== Proteome of mouse muscle stem cell-derived primary myoblasts treated with a scrambled control siRNA (rows 1–498 of 5982) ==

Muscle stem cells were isolated from hind-limb muscles of young C57BL/6 mice by Vcam1-based magnetic sorting. They were expanded as myoblasts on Matrigel in serum-rich medium with bFGF, then transfected with a non-targeting scrambled siRNA and harvested 48 h later. These cells are the control for knockdowns of fibronectin splice isoforms with or without the EDB extra domain, a variant that activated muscle stem cells secrete to support their own proliferation.

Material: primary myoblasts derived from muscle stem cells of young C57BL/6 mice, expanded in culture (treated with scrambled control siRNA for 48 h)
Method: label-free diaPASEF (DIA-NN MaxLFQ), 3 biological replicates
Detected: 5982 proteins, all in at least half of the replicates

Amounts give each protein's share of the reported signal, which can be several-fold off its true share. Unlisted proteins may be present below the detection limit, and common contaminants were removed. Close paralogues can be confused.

H4c1 [P62806]; 1.2%
Ppia [P17742]; 0.93%
Actg1/Actb [P63260]; 0.71%
Vim [P20152]; 0.65%
Eef1a1 [P10126]; 0.64%
Mif [P34884]; 0.62%
Rps27a/Uba52 [P62983]; 0.54%
Eef2 [P58252]; 0.5%
H2bc18/H2bc1/H2bc7/… [Q64525]; 0.5%
Gapdh [P16858]; 0.5%
Pkm [P52480]; 0.49%
Lgals1 [P16045]; 0.47%
Pfn1 [P62962]; 0.46%
Tuba4a/Tuba1c/Tuba1a [P68368]; 0.46%
Tuba1c/Tuba1a [P68373]; 0.46%
Nme1 [P15532]; 0.45%
Mdh2 [P08249]; 0.41%
Eno1 [P17182]; 0.4%
Hspa8 [P63017]; 0.4%
Anxa2 [P07356]; 0.39%
H3c1/H3c2/H3-3a [P68433]; 0.38%
Ldha [P06151]; 0.38%
Tmsb10 [Q6ZWY8]; 0.37%
Rps16 [P14131]; 0.36%
S100a11 [P50543]; 0.36%
Rplp1 [P47955]; 0.35%
Tubb5 [P99024]; 0.34%
Des [P31001]; 0.34%
Atp5f1b [P56480]; 0.31%
Trap1 [Q9CQN1]; 0.3%
Rps18 [P62270]; 0.29%
Sod1 [P08228]; 0.29%
Pgk1 [P09411]; 0.29%
Hmgb1 [P63158]; 0.29%
Cfl1 [P18760]; 0.28%
Rps7 [P62082]; 0.28%
Npm1 [Q61937]; 0.27%
Nme1nme2 [E9PZF0]; 0.27%
Rpl4 [Q9D8E6]; 0.27%
Hsp90ab1 [P11499]; 0.27%
Tuba1a [P68369]; 0.27%
Rpl23 [P62830]; 0.26%
Hnrnpk [P61979]; 0.26%
Myl6 [Q60605]; 0.25%
Atp5f1a [Q03265]; 0.24%
Vcp [Q01853]; 0.24%
Lmna [P48678]; 0.24%
Rpl15 [Q9CZM2]; 0.24%
Serpinh1 [P19324]; 0.23%
Pgam1 [Q9DBJ1]; 0.23%
Rps3 [P62908]; 0.23%
Hmga2 [P52927]; 0.22%
Mtco2 [P00405]; 0.22%
Hspa9 [P38647]; 0.22%
Rpl14 [Q9CR57]; 0.22%
Rps24 [P62849]; 0.22%
Ahnak [E9Q616]; 0.22%
Rps9 [Q6ZWN5]; 0.21%
Rps17 [P63276]; 0.21%
Myh9 [Q8VDD5]; 0.21%
Rps3a [P97351]; 0.21%
Psap [E9PZ00]; 0.21%
Hmgb3 [O54879]; 0.21%
Rps11 [P62281]; 0.21%
Prdx1 [P35700]; 0.21%
Esd [Q9R0P3]; 0.21%
Anxa6 [P14824]; 0.21%
Hnrnpa2b1 [O88569]; 0.21%
Tagln2 [Q9WVA4]; 0.21%
Rpl30 [P62889]; 0.2%
Cct2 [P80314]; 0.2%
Rpl21 [O09167]; 0.2%
H1-5 [P43276]; 0.2%
Ddx39b/Ddx39a [Q9Z1N5]; 0.2%
Ncl [P09405]; 0.2%
Eef1g [Q9D8N0]; 0.2%
Nes [Q6P5H2]; 0.2%
Flna [Q8BTM8]; 0.2%
Atp5mf [P56135]; 0.2%
Rpl7 [P14148]; 0.2%
Hspa5 [P20029]; 0.19%
Rps4x [P62702]; 0.19%
Rpl7a [P12970]; 0.19%
Hsp90b1 [P08113]; 0.19%
Rpl10/Rpl10l [Q6ZWV3]; 0.19%
Rpl27 [P61358]; 0.19%
Rps8 [P62242]; 0.19%
Rpl5 [P47962]; 0.19%
Rpl13 [P47963]; 0.19%
Tpi1 [P17751]; 0.19%
Rps12 [P63323]; 0.19%
Txn [P10639]; 0.19%
Anxa1 [P10107]; 0.19%
Hnrnpa1 [P49312]; 0.18%
Rpl32 [P62911]; 0.18%
Alox5 [P48999]; 0.18%
Atic [Q9CWJ9]; 0.18%
Rpl6 [P47911]; 0.18%
Rpl3 [P27659]; 0.18%
Rps29 [P62274]; 0.18%
Eif5a/Eif5a2 [P63242]; 0.18%
Hnrnpf [Q9Z2X1]; 0.18%
Rpl22 [P67984]; 0.18%
Pdia3 [P27773]; 0.18%
Hspb1 [P14602]; 0.18%
Rpl28 [P41105]; 0.18%
C3 [P01027]; 0.17%
Tmsb4x [P20065]; 0.17%
Aprt [P08030]; 0.17%
Hsp90aa1 [P07901]; 0.17%
Hnrnpu [Q8VEK3]; 0.17%
Hspe1 [Q64433]; 0.17%
Rpsa [P14206]; 0.17%
Ywhae [P62259]; 0.17%
Gdi2 [Q61598]; 0.16%
Rbm3 [O89086]; 0.16%
Rpl38 [Q9JJI8]; 0.16%
Tubb2a/Tubb2b [Q7TMM9]; 0.16%
Ywhaz [P63101]; 0.16%
Stip1 [Q60864]; 0.16%
Snrpe [P62305]; 0.16%
Pafah1b2 [Q61206]; 0.16%
Aldoa [P05064]; 0.15%
Rps10 [P63325]; 0.15%
Nars1 [Q8BP47]; 0.15%
Rps13 [P62301]; 0.15%
Rack1 [P68040]; 0.15%
Ctsd [P18242]; 0.15%
Pcbp2 [Q61990]; 0.15%
Cltc [Q68FD5]; 0.15%
Myl12b [Q3THE2]; 0.15%
Rpl11 [Q9CXW4]; 0.14%
Rpl27a [P14115]; 0.14%
Rpl18a [P62717]; 0.14%
Tpt1 [P63028]; 0.14%
Rpl18 [P35980]; 0.14%
Arhgdia [Q99PT1]; 0.14%
Pcbp1 [P60335]; 0.14%
Rhoa/Rhoc [Q9QUI0]; 0.14%
Calr [P14211]; 0.14%
Rpl31 [P62900]; 0.13%
Tubb4b/Tubb4a [P68372]; 0.13%
Tardbp [Q921F2]; 0.13%
Pa2g4 [P50580]; 0.13%
Pdia6 [Q922R8]; 0.13%
Rpl29 [P47915]; 0.13%
Ran [P62827]; 0.13%
Nap1l1 [P28656]; 0.13%
Rplp0 [P14869]; 0.13%
Rps2 [P25444]; 0.13%
Rpl12 [P35979]; 0.13%
Arpc3 [Q9JM76]; 0.13%
Kpnb1 [P70168]; 0.13%
Lrrc59 [Q922Q8]; 0.13%
Rpl35 [Q6ZWV7]; 0.13%
Slc25a3 [Q8VEM8]; 0.13%
Fau [P62862]; 0.13%
Rpl10a [A0A3B2WBL1]; 0.12%
Rps5 [P97461]; 0.12%
Hnrnpa3 [Q8BG05]; 0.12%
Abracl [Q4KML4]; 0.12%
Rpl17 [Q9CPR4]; 0.12%
Atp5f1c [Q8C2Q8]; 0.12%
Rps25 [P62852]; 0.12%
Tpm4 [Q6IRU2]; 0.12%
Lgals3 [P16110]; 0.12%
S100a10 [P08207]; 0.12%
Slc25a5 [P51881]; 0.12%
Hnrnpa0 [Q9CX86]; 0.12%
Cct5 [P80316]; 0.12%
Bax [Q07813]; 0.12%
Rps15 [P62843]; 0.12%
Clic1 [Q9Z1Q5]; 0.12%
Amy2a5 [P00688]; 0.12%
Cs [Q9CZU6]; 0.12%
Cct6a [P80317]; 0.11%
Nedd8 [P29595]; 0.11%
Rpl24 [Q8BP67]; 0.11%
H2az1/H2az2 [P0C0S6]; 0.11%
Pebp1 [P70296]; 0.11%
Rps23 [P62267]; 0.11%
Hnrnpab [Q99020]; 0.11%
Rps19 [Q9CZX8]; 0.11%
Hspd1 [P63038]; 0.11%
H2ac21/H2ax [Q64522]; 0.11%
Serbp1 [Q9CY58]; 0.11%
Rps26 [P62855]; 0.11%
Tpm3 [P21107]; 0.11%
Hist2h2aa1 [Q6GSS7]; 0.11%
Uba1 [Q02053]; 0.11%
S100a6 [P14069]; 0.11%
Rps21 [Q9CQR2]; 0.11%
Rplp2 [P99027]; 0.11%
Hp1bp3 [Q3TEA8]; 0.11%
Rpl26 [P61255]; 0.11%
Prdx6 [O08709]; 0.11%
Vdac1 [Q60932]; 0.11%
Ak1 [Q9R0Y5]; 0.11%
Rps20 [P60867]; 0.11%
Atp5po [Q9DB20]; 0.11%
Acta1/Acta2 [P68134]; 0.11%
Rps15a [P62245]; 0.11%
Cox5a [P12787]; 0.1%
Msn [P26041]; 0.1%
Sfpq [A0A991ENV6]; 0.1%
S100a4 [P07091]; 0.1%
Zyx [Q62523]; 0.1%
Akr1b1 [P45376]; 0.1%
Gstm1 [P10649]; 0.1%
Idh2 [P54071]; 0.1%
Set [Q9EQU5]; 0.1%
Hnrnpl [G5E924]; 0.099%
Prep [Q9QUR6]; 0.099%
Hnrnpm [Q9D0E1]; 0.099%
Got2 [P05202]; 0.098%
Slc25a4 [P48962]; 0.098%
Atp5mg [Q9CPQ8]; 0.097%
Rpl37a [P61514]; 0.097%
Txnrd1 [Q9JMH6]; 0.097%
Cct4 [P80315]; 0.097%
Snrpd3 [P62320]; 0.097%
Hspa4 [Q61316]; 0.096%
Ube2n [P61089]; 0.096%
Flnc [Q8VHX6]; 0.096%
Cct3 [P80318]; 0.095%
Fscn1 [Q61553]; 0.095%
Eno3 [P21550]; 0.095%
Rps6 [P62754]; 0.094%
Tubb6 [Q922F4]; 0.094%
Canx [P35564]; 0.094%
Hadh [Q61425]; 0.094%
Eef1b [O70251]; 0.092%
Syncrip [Q7TMK9]; 0.092%
Rpl8 [P62918]; 0.092%
Cox6b1 [P56391]; 0.091%
Mtatp8 [P03930]; 0.089%
Psmb2 [Q9R1P3]; 0.089%
Eef1d [P57776]; 0.089%
Dnajc7 [Q9QYI3]; 0.089%
Gpi [P06745]; 0.088%
Tln1 [P26039]; 0.088%
H1-4 [P43274]; 0.088%
Aldh2 [P47738]; 0.087%
Dstn [Q9R0P5]; 0.087%
Tab1 [Q8CF89]; 0.087%
Rad23b [P54728]; 0.086%
Akr1a1 [Q9JII6]; 0.086%
Cycs [P62897]; 0.086%
Phgdh [Q61753]; 0.086%
Ddx5 [Q61656]; 0.086%
Phb1 [P67778]; 0.085%
Cnn3 [Q9DAW9]; 0.085%
P4hb [P09103]; 0.084%
Naca [P70670]; 0.084%
Eif4a1 [P60843]; 0.084%
Ahnak2 [A0A7N9VR94]; 0.084%
Plec [Q9QXS1]; 0.083%
Cct7 [P80313]; 0.083%
Banf1 [O54962]; 0.083%
Flnb [Q80X90]; 0.082%
Actn1 [A1BN54]; 0.081%
Anxa5 [P48036]; 0.08%
Wdr1 [O88342]; 0.08%
Shmt2 [Q9CZN7]; 0.079%
Fbl [P35550]; 0.079%
Ahcy [P50247]; 0.078%
Thumpd3 [P97770]; 0.077%
Acot7 [Q91V12]; 0.077%
Igf2bp2 [Q5SF07]; 0.076%
Rps28 [P62858]; 0.076%
Ddx21 [Q9JIK5]; 0.076%
Lamp2 [P17047]; 0.075%
Serpinb6 [Q60854]; 0.075%
Atp5pd [Q9DCX2]; 0.075%
Dpysl3 [Q62188]; 0.075%
Psmd7 [P26516]; 0.074%
Hnrnpc [Q9Z204]; 0.074%
Rbbp7/Rbbp4 [Q60973]; 0.074%
G3bp1 [P97855]; 0.074%
Srsf3 [P84104]; 0.073%
Ass1 [P16460]; 0.073%
Dars1 [Q922B2]; 0.073%
Snrpb/Snrpn [P27048]; 0.073%
Cryab [P23927]; 0.073%
H1-1 [P43275]; 0.072%
Arf1/Arf2/Arf3 [P84078]; 0.072%
Sdha [Q8K2B3]; 0.072%
Ptbp1 [P17225]; 0.071%
Cyb5r3 [Q9DCN2]; 0.071%
Prdx5 [P99029]; 0.071%
Rpl36 [P47964]; 0.071%
Crip2 [Q9DCT8]; 0.07%
Eif4g1 [Q6NZJ6]; 0.07%
Paics [Q9DCL9]; 0.07%
Ywhag [P61982]; 0.069%
Pabpc1 [P29341]; 0.069%
Ckap4 [Q8BMK4]; 0.068%
Cct8 [P42932]; 0.068%
Rcc1 [Q8VE37]; 0.068%
Acta2 [P62737]; 0.068%
Rars1 [Q9D0I9]; 0.068%
Rpl23a [P62751]; 0.068%
Phb2 [O35129]; 0.068%
Ppp2r1a [Q76MZ3]; 0.068%
Rpn1 [Q91YQ5]; 0.068%
Park7 [Q99LX0]; 0.068%
Dnpep [Q9Z2W0]; 0.067%
Fkbp1a [P26883]; 0.067%
Cdc42 [P60766]; 0.066%
Hnrnpd [Q60668]; 0.066%
Tcp1 [P11983]; 0.066%
Tufm [Q8BFR5]; 0.065%
Rpl39 [P62892]; 0.065%
Rabepk [A2AUF7]; 0.065%
Tns3 [Q5SSZ5]; 0.065%
Vapa [Q9WV55]; 0.064%
Pdlim1 [O70400]; 0.064%
Erh [P84089]; 0.064%
Eif3a [P23116]; 0.064%
Ptges3 [Q9R0Q7]; 0.064%
Cox5b [P19536]; 0.064%
Ddx3x/Ddx3y [Q62167]; 0.063%
Acp1 [Q9D358]; 0.063%
Ndufa13 [Q9ERS2]; 0.063%
Gars1 [Q9CZD3]; 0.062%
Srm [Q64674]; 0.062%
Hint1 [P70349]; 0.062%
Ppp2cb/Ppp2ca [P62715]; 0.062%
Nono [Q99K48]; 0.062%
Ndufs8 [Q8K3J1]; 0.062%
Calm1/Calm2/Calm3 [P0DP26]; 0.061%
Capn2 [O08529]; 0.061%
Septin7 [O55131]; 0.061%
Usp14 [Q9JMA1]; 0.061%
Eif2s3x/Eif2s3y [Q9Z0N1]; 0.06%
Atp5me [Q06185]; 0.06%
Snd1 [Q78PY7]; 0.06%
Anxa3 [O35639]; 0.06%
Pcna [P17918]; 0.059%
Psmb1 [O09061]; 0.059%
Ppib [P24369]; 0.059%
Ppa1 [Q9D819]; 0.059%
H2ac15/H2aj [Q8CGP7]; 0.059%
Hprt1 [P00493]; 0.058%
Mdh1 [P14152]; 0.058%
Rpl19 [P84099]; 0.058%
Psmb4 [P99026]; 0.058%
Bin1 [O08539]; 0.057%
Rcc2 [Q8BK67]; 0.057%
Gsn [P13020]; 0.057%
Ywhaq [P68254]; 0.057%
Snrpd1 [P62315]; 0.057%
Srsf2 [Q62093]; 0.057%
Ddost [O54734]; 0.057%
Prdx2 [Q61171]; 0.056%
Hnrnph1 [O35737]; 0.056%
Matr3 [Q8K310]; 0.056%
Ndufa4 [Q62425]; 0.056%
Psma1 [Q9R1P4]; 0.056%
Vta1 [Q9CR26]; 0.056%
Mybbp1a [Q7TPV4]; 0.056%
Srsf7 [Q8BL97]; 0.056%
Ybx1 [P62960]; 0.056%
Dbn1 [Q9QXS6]; 0.056%
Cox4i1 [P19783]; 0.056%
Tppp3 [Q9CRB6]; 0.056%
Apoo [Q9DCZ4]; 0.056%
Ssb [P32067]; 0.055%
Atp5pb [Q9CQQ7]; 0.055%
G6pdx [Q00612]; 0.055%
Uqcrc2 [Q9DB77]; 0.055%
Ola1 [Q9CZ30]; 0.055%
Eif2s1 [Q6ZWX6]; 0.055%
Psme3 [P61290]; 0.054%
Eif3f [Q9DCH4]; 0.054%
Nap1l4 [Q78ZA7]; 0.054%
Sod2 [P09671]; 0.054%
Rnh1 [Q91VI7]; 0.054%
Ipo4 [Q8VI75]; 0.054%
Lig3 [P97386]; 0.054%
Tubb4a [Q9D6F9]; 0.054%
Mthfd1 [Q922D8]; 0.054%
Stmn1 [P54227]; 0.053%
Ctsb [P10605]; 0.053%
Actr3 [Q99JY9]; 0.053%
Coro1c [Q9WUM4]; 0.053%
Fus [P56959]; 0.053%
Rbmx/Rbmxl1 [Q9WV02]; 0.053%
Rps14 [P62264]; 0.053%
Tpm1 [P58771]; 0.053%
Anp32b [Q9EST5]; 0.053%
Snrpg [P62309]; 0.052%
Eif3b [Q8JZQ9]; 0.052%
Carhsp1 [Q9CR86]; 0.052%
Vdac3 [Q60931]; 0.052%
Idh3b [Q91VA7]; 0.052%
Sh3glb1 [Q9JK48]; 0.052%
Psat1 [Q99K85]; 0.052%
Snu13 [Q9D0T1]; 0.052%
Acadl [A0A0R4J083]; 0.051%
Sf1 [D3YZC9]; 0.051%
Fkbp4 [P30416]; 0.051%
Gstp1 [P19157]; 0.051%
Rab10 [P61027]; 0.051%
Ddx1 [Q91VR5]; 0.051%
Hyou1 [Q9JKR6]; 0.05%
Elavl1 [P70372]; 0.05%
Rpl9 [P51410]; 0.05%
Khsrp [Q3U0V1]; 0.05%
Ythdf3 [Q8BYK6]; 0.05%
Trim28 [Q62318]; 0.05%
Fasn [P19096]; 0.05%
Cap1 [P40124]; 0.05%
Pafah1b3 [Q61205]; 0.05%
Psmb5 [O55234]; 0.05%
Psmd6 [Q99JI4]; 0.05%
Ppid [Q9CR16]; 0.05%
Ddx6 [P54823]; 0.05%
Hadhb [Q99JY0]; 0.05%
Brd9 [Q3UQU0]; 0.049%
Timm13 [P62075]; 0.049%
Pgd [Q9DCD0]; 0.049%
Ddx46 [Q569Z5]; 0.049%
Dnaja2 [Q9QYJ0]; 0.049%
Psmd11 [Q8BG32]; 0.049%
Rpl35a [O55142]; 0.049%
U2af1/U2af1l4 [Q9D883]; 0.049%
Hk1 [P17710]; 0.048%
Aco2 [Q99KI0]; 0.048%
Eif4h [Q9WUK2]; 0.048%
Dhx9 [A0A087WPL5]; 0.048%
Acads [Q07417]; 0.048%
Septin11 [Q8C1B7]; 0.048%
Vps29 [Q9QZ88]; 0.048%
Psmc1 [P62192]; 0.048%
Otub1 [Q7TQI3]; 0.047%
Vdac2 [Q60930]; 0.047%
Serpinf1 [P97298]; 0.047%
Dlat [Q8BMF4]; 0.047%
Tmed10 [Q9D1D4]; 0.047%
Cad [B2RQC6]; 0.047%
Pdcd6ip [Q9WU78]; 0.047%
Mcm3 [P25206]; 0.047%
Cacybp [Q9CXW3]; 0.047%
Psmc6 [P62334]; 0.046%
Septin9 [Q80UG5]; 0.046%
Dbi [P31786]; 0.046%
Rac1 [P63001]; 0.046%
Txndc5 [Q91W90]; 0.046%
Ybx3/Ybx1 [Q9JKB3]; 0.045%
Ppp1ca/Ppp1cb/Ppp1cc [P62137]; 0.045%
Iars1 [Q8BU30]; 0.045%
Septin2 [P42208]; 0.045%
Taldo1 [Q93092]; 0.045%
Aars1 [Q8BGQ7]; 0.045%
Pls3 [Q99K51]; 0.045%
Psma6 [Q9QUM9]; 0.045%
Srsf1 [Q6PDM2]; 0.045%
Fh [P97807]; 0.045%
Vars1 [Q9Z1Q9]; 0.045%
Anxa7 [Q07076]; 0.044%
Cand1 [Q6ZQ38]; 0.044%
Acat1 [Q8QZT1]; 0.044%
Cstb [Q62426]; 0.044%
U2af2 [P26369]; 0.044%
Capza2 [P47754]; 0.044%
Cisd1 [Q91WS0]; 0.044%
Ube2i [P63280]; 0.043%
Btf3 [Q64152]; 0.043%
Dync1h1 [Q9JHU4]; 0.043%
Psma5 [Q9Z2U1]; 0.043%
Arpc2 [Q9CVB6]; 0.043%
Nop2 [E9QN31]; 0.043%
Naa10/Naa11 [Q9QY36]; 0.043%
Rnaseh2a [Q9CWY8]; 0.043%
Slc25a24 [Q8BMD8]; 0.042%
Myh3 [P13541]; 0.042%
Fabp5 [Q05816]; 0.042%
Col18a1 [P39061]; 0.042%
Idh3a [Q9D6R2]; 0.042%
Pabpc4 [A3KFU5]; 0.042%
Anxa4 [P97429]; 0.042%
Hsd17b10 [Q99N15]; 0.042%
Ppic [P30412]; 0.042%
Mat2b [Q99LB6]; 0.041%
Hnrnph2 [P70333]; 0.041%
Vcl [Q64727]; 0.041%
Glud1 [P26443]; 0.041%
Nop56 [Q9D6Z1]; 0.041%
Prdx4 [O08807]; 0.041%
Snrpd2 [P62317]; 0.041%
Arl6ip5 [Q8R5J9]; 0.041%
Rpn2 [Q9DBG6]; 0.041%
Cyc1 [Q9D0M3]; 0.041%
Sh3bgrl [Q9JJU8]; 0.041%
Arpc5 [Q9CPW4]; 0.041%
Atp5pf [P97450]; 0.04%
Dazap1 [Q9JII5]; 0.04%

The most abundant proteins are those typical of proliferating cultured cells: histones, actin, tubulins, vimentin, glycolytic enzymes, translation elongation factors and ribosomal proteins. Desmin, the muscle-lineage intermediate filament, ranks among the most abundant proteins, which fits the myogenic identity of these cells.